## LOC_Os03g13730 (Translocase of chloroplast), Oryza sativa

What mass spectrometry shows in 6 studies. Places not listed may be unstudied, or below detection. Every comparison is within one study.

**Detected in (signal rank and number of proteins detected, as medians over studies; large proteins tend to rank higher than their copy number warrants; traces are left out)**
leaf  #790 of 4500 (4 studies, 510 to 3800)
anther  #500 of 1700 (1 study)
leaf (Oryza sativa with Magnaporthe oryzae)  #660 of 2300 (1 study)
shoot  #1200 of 4300 (1 study)
shoot (Oryza sativa with Rhizoctonia solani)  #1300 of 4300 (1 study)